Title: UvrABC system protein A (uvrA), Staphylococcus aureus

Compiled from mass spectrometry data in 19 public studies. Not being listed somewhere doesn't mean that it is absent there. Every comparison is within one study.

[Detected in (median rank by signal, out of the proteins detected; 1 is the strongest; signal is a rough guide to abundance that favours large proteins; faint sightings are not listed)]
cultured cells: rank 470 of 1300 (19 studies, middle half 400 to 640)

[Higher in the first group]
Staphylococcus aureus JE2 (MRSA) cultures grown on agar; growth on bovine serum vs growth on BHI: 1.7-fold (n=5)
Staphylococcus aureus JE2 (MRSA) cultures grown on agar; growth in milk vs growth on BHI: 1.9-fold (n=5)

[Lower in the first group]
Staphylococcus aureus USA300 LAC wild-type cells grown in TSB; 500 µM 2,2-dipyridyl (6 h) vs untreated: 1.6-fold (n=3)
secreted proteins from Staphylococcus aureus USA300 LAC cultures grown in TSB; 6 h vs 3 h of growth: 2.8-fold (n=4)
secreted proteins from Staphylococcus aureus USA300 LAC cultures grown in TSB; 16 h vs 3 h of growth: 2.8-fold (n=4)